## SIX5 Homeobox protein SIX5 in Homo sapiens [Q8N196]

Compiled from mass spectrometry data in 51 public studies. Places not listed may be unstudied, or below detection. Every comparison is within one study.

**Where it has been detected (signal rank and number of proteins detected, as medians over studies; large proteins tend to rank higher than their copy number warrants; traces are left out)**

• trophectoderm-like cells — rank 420 of 8600 (1 study)
• pluripotent stem cells — rank 850 of 5600 (1 study)
• HT-29 cells — rank 1300 of 9400 (2 studies, 1200 to 1400)
• DLD-1 cells — rank 2900 of 9300 (2 studies, 1400 to 4300)
• iPSC-derived cardiomyocytes — rank 3600 of 8600 (2 studies, 2200 to 5100)
• HEK293 cells — rank 4000 of 8700 (3 studies, 3000 to 5200)
• hESC-derived organoids — rank 3700 of 7200 (1 study)
• HFFF-TERT fibroblasts (Homo sapiens with human cytomegalovirus) — rank 4000 of 5800 (1 study)
• 1BR3-hTERT cells — rank 4600 of 7400 (1 study)
• HFFF-TERT fibroblasts — rank 4600 of 7000 (1 study)
• Flp-In T-REx 293 cells — rank 5200 of 8300 (1 study)
• induced pluripotent stem cells — rank 5100 of 7900 (4 studies, 4500 to 5600)
• HFFF-TERT fibroblasts (Homo sapiens with Vaccinia virus) — rank 5000 of 7200 (1 study)

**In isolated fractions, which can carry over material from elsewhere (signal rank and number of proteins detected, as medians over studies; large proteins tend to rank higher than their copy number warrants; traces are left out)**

• glioblastoma cells, mitochondria-associated membranes — rank 1600 of 7500 (1 study)

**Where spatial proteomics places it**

• nucleus — NCI-H1568 cells, NCI-H1975 cells, NCI-H2009 cells, NCI-H727 cells, HEK293 cells
• nucleosol — HCC827 cells, MCF7 cells

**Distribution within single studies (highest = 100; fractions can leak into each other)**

• SUP-B15 cells 100, HAL-01 cells 93, CCRF-HSB-2 cells 93, 697 cells 75, down to MN-60 cells 17
• fractions of neural stem cells: nucleus 100, whole 41, cytosol 22
• fractions of HEK293T cells: whole 100, microsomes 71, REEP5-positive ER membrane vesicles 28
• fractions of HEK293T cells: SEC61b-positive ER membrane vesicles 100, whole 65, microsomes 43

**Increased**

• doxycycline-induced EWSR1-FLI1 knockdown vs untreated [human CHLA-10 Ewing sarcoma cells with doxycycline-inducible EWSR1-FLI1 shRNA]: 1.6x (n=3)
• chronic heat stress 39 °C for 1 day vs 37 °C, wild type [human HEK293T cells]: 1.6x (n=3)
• ATP6V1E1 knockdown vs non-targeting control [lysosomes isolated by Lyso-IP from human K562 CRISPRi cells (total lysosomal extract)]: 2.4x (n=3)
• co-culture with neural progenitor cells vs spheroids alone [human MCF-7 breast cancer cells FACS-sorted from 3D spheroids]: 1.5x (n=4)
• JNJ-64619178 plus indisulam (96 h) vs DMSO [human PSN1 pancreatic cancer cells]: 1.5x (n=8)

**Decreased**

• riboflavin-deficient vs 1 µM riboflavin medium, 96 h [human A375 melanoma cells]: 1.7x (n=5)
• riboflavin-deficient vs 1 µM riboflavin medium, 144 h [human A375 melanoma cells]: 1.5x (n=5)
• influenza A virus infection (18 h) vs mock [human A549 cells]: 2.5x (n=3)
• SARS-CoV-2 infection (24 h) vs mock [human Caco-2 cells]: 1.4x (n=3)
• SARS-CoV-2 infection (24 h) vs mock [human Calu-3 cells]: 1.4x (n=3)
• cortical organoids (IDMA medium) vs undifferentiated iPSCs [10-week cortical organoids differentiated from human induced pluripotent stem cells vs human induced pluripotent stem cells (UCLiOO017-A-1 line)]: quantified only in iPSC (n=3)
• 14 days of differentiation (PBS) vs undifferentiated [human neural stem cells differentiated in culture for 14 days vs human neural stem cells in culture]: 1.6x (n=3)
• WEHI-092 (10 µM, 6 h) vs DMSO [human DLD-1 colorectal cancer cells]: 4.4x (n=5)
• WEHI-092 (6 h) vs DMSO [human DLD-1 colorectal adenocarcinoma cells]: 4.4x (n=5)
• embryoid body differentiation vs undifferentiated stem cells [embryoid bodies differentiated from human HS980 embryonic stem cells vs human HS980 embryonic stem cells]: 2.2x (n=3)
• KRAS G13D vs wild-type KRAS expression [human HEK293 Flp-In T-REx cells with tetracycline-induced KRAS-APEX2 fusion]: 1.8x (n=3)
• hypoxia (1% O2, 1 week) vs normoxia (21% O2) [human HEK293 wild-type cells]: 2.4x (n=3)
• miR-34a vs negative control siRNA [human HEK293T cells]: 1.5x (n=5)
• MG132 vs DMSO in cysteine-free medium [human HEK293T cells]: 1.7x (n=4)
• Ngn2-induced neurons (18 days) vs hiPSCs [human hiPSC-derived Ngn2-induced neurons vs human hiPSCs]: 21x (n=2)
• day 10 vs day 0 of neuronal differentiation [H9 human embryonic stem cells differentiating into induced neurons by NGN2 induction]: 1.3x (n=2)
• day 12 vs day 0 of neuronal differentiation [H9 human embryonic stem cells differentiating into induced neurons by NGN2 induction]: 1.6x (n=2)
• day 7 of neuronal induction vs undifferentiated iPSCs [human iPSC-derived cells carrying doxycycline-inducible NGN2, cultured feeder-free]: quantified only in iPSC (n=3)
• day 60 vs day 5 of maturation, wild type [human iPSC-derived cardiomyocytes]: quantified only in WT day 5 (n=3)
• day 60 vs day 5 of maturation, cTnC D65A mutant [human iPSC-derived cardiomyocytes]: 3.9x (n=3)
• day 17 of differentiation vs day 0 [human induced pluripotent stem cells differentiated into keratinocytes in culture]: 2.6x (n=5)
• day 4 of differentiation vs day 0 iPSCs [human Ff-I01 iPSCs differentiated into hepatocyte-like cells in 2D culture]: 1.6x (n=2)
• day 11 of differentiation vs day 0 iPSCs [human Ff-I01 iPSCs differentiated into hepatocyte-like cells in 2D culture]: 2x (n=3)
• day 13 of differentiation vs day 0 iPSCs [human Ff-I01 iPSCs differentiated into hepatocyte-like cells in 2D culture]: 2.8x (n=3)
• day 17 of differentiation vs day 0 iPSCs [human Ff-I01 iPSCs differentiated into hepatocyte-like cells in 2D culture]: 2.4x (n=2)
• day 21 of differentiation vs day 0 iPSCs [human Ff-I01 iPSCs differentiated into hepatocyte-like cells in 2D culture]: 3.9x (n=3)
• long-term estrogen-deprived (LTED) vs parental, both serum-starved and unstimulated [human MCF7 breast cancer cells]: 2x (n=3)
• tamoxifen-resistant (TAMR) vs parental, both serum-starved and unstimulated [human MCF7 breast cancer cells]: 4.2x (n=3)
• day 3 vs day 0 of neuronal induction, 2D culture [human ReNcell neural stem cells differentiated into neurons]: 1.4x (n=2)
• day 8 vs day 0 of neuronal induction, 2D culture [human ReNcell neural stem cells differentiated into neurons]: 1.5x (n=2)
• day 18 vs day 0 of neuronal induction, 2D culture [human ReNcell neural stem cells differentiated into neurons]: 1.5x (n=2)
• temozolomide for 13 days vs untreated [human U251 glioblastoma cells under continuous temozolomide treatment]: 1.6x (n=5)

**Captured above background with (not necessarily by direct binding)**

• EYA4-APEX vs cytosolic APEX [APEX proximity-labelling streptavidin pull-downs from human HEK293 cells expressing mu-opioid receptor]: 11x (n=3)
• GFP-TRIB3 N-terminal deletion pull-down vs GFP alone [anti-GFP pull-downs from human HEK293T cells transiently expressing GFP-fusion proteins]: quantified only in TRIB3 dN (n=3)
• MAFG miniTurbo pull-down (DMSO) vs NLS-miniTurbo control [streptavidin pull-downs of biotinylated proteins from human HEK293T cells expressing miniTurbo fusions]: quantified only in MAFG DMSO (n=2)

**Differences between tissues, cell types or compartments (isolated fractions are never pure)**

• microsomes vs cell lysate [human HEK293T cells expressing cleavable epitope-tagged REEP5]: 1.3x lower (n=3)
• microsomes vs cell lysate [human HEK293T cells expressing cleavable epitope-tagged SEC61b]: 1.6x lower (n=3)
• nucleus vs whole cell input [human neural stem cells]: 2.4x higher (n=4)
• nucleus vs cytosol [human neural stem cells]: 4x higher (n=4)

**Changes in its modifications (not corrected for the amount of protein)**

• S72 phosphorylation (Q8N196): additional 10% serum (10 min) vs untreated [human SU-DHL-4 cells]: 3.2x higher (n=4)